## Mus musculus Zinc finger protein 524 (Znf524) [Q9D0B1]

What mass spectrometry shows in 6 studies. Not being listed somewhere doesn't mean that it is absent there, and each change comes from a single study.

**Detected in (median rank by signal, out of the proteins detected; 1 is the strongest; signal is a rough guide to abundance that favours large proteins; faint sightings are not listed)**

* blood myeloid cells	rank 3000 of 6000 (1 study)
* microglia	rank 4800 of 7000 (3 studies, 4400 to 5900)

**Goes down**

* B cells purified from lymph nodes of adult C57BL/6 mice; anti-CD40 + IL-4 (40 h) vs naive: 8-fold (n=3)
* B cells purified from lymph nodes of adult C57BL/6 mice; anti-IgM + anti-CD40 (40 h) vs naive: 3-fold (n=3)
* B cells purified from lymph nodes of adult C57BL/6 mice; anti-IgM + anti-CD40 + IL-4 (40 h) vs naive: 7.1-fold (n=3)
* B cells purified from lymph nodes of adult C57BL/6 mice; anti-IgM + IL-4 (40 h) vs naive: 7.5-fold (n=3)
* primary hepatocytes isolated from liver of adult male C57BL/6NTac mice and 2D-cultured vs liver of adult male C57BL/6NTac mice; 24 h 2D culture of primary hepatocytes vs whole liver: 2.5-fold (n=8)